## Proximity-labelled neighbours of inactive ARL5A (T30N) on mitochondria of human HEK293T cells versus BioID2 alone

ARL5A is an ARF-family GTPase that acts at the trans-Golgi network, and its effectors usually bind only its GTP-bound form. Here a GDP-locked ARL5A (T30N), lacking its membrane-anchoring helix, was fused to the biotin ligase BioID2 and sent to the mitochondrial outer membrane with a TOM20 targeting sequence. Biotinylated nearby proteins were captured on NeutrAvidin beads and compared with cells expressing mitochondria-targeted BioID2 alone. This inactive bait serves as a reference for telling true effectors apart from proteins labelled simply because they are near the fusion.

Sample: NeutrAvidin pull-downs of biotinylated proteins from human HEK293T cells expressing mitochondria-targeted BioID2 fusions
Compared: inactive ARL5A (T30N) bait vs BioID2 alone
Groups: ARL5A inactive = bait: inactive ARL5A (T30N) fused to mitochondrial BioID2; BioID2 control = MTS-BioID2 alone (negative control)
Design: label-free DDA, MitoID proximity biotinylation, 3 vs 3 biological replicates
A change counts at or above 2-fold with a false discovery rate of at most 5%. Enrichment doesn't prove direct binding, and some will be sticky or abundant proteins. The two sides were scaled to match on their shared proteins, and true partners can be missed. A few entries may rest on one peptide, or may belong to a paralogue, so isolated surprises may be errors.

Of 1553 proteins tested, 29 were enriched.

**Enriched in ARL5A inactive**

| gene | fold |
| --- | --- |
| ARL5A | 800-fold |
| ARL5B | 27-fold |
| ILKAP | 6.5-fold |
| HLTF | 6-fold |
| COMTD1 | 5.5-fold |
| SPDL1 | 4.8-fold |
| CISD1 | 4.7-fold |
| MFF | 4.2-fold |
| EIF4G2 | 4.1-fold |
| GNAS | 3.4-fold |
| AARS1 | 3.2-fold |
| C15orf39 | 3.1-fold |
| PPM1A | 3-fold |
| EXO1 | 2.7-fold |
| RFC5 | 2.7-fold |
| ABL2 | 2.7-fold |
| BAG6 | 2.7-fold |
| PRIM2 | 2.4-fold |
| FKBP8 | 2.4-fold |
| MYO19 | 2.3-fold |
| VPS13C | 2.3-fold |
| TRIM33 | 2.3-fold |
| KIAA1671 | 2.2-fold |
| ATR | 2.2-fold |
| AHNAK | 2.1-fold |
| KDM3B | 2.1-fold |
| ELAC2 | 2.1-fold |
| SLC25A17 | 2.1-fold |
| NUDC | 2-fold |

Many of the enriched proteins, including MFF, FKBP8, CISD1 and MYO19, reside on the mitochondrial outer membrane and probably reflect the bait's location. Others, such as ILKAP, HLTF and COMTD1, are also enriched with the active baits, so they do not track the GTP-bound state that effectors require.